Title: Canis lupus TAP1 (Uncharacterized protein) [F1PTN5]

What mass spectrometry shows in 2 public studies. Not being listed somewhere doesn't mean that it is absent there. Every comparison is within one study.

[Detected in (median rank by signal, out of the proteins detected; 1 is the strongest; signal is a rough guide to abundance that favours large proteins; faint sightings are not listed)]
• mammary tumor: #980 of 2000 (1 study)

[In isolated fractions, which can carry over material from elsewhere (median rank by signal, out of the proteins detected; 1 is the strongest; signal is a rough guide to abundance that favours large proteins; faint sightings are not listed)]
• duodenum, mucus: #820 of 3300 (1 study)
• ileum, mucus: #830 of 3100 (1 study)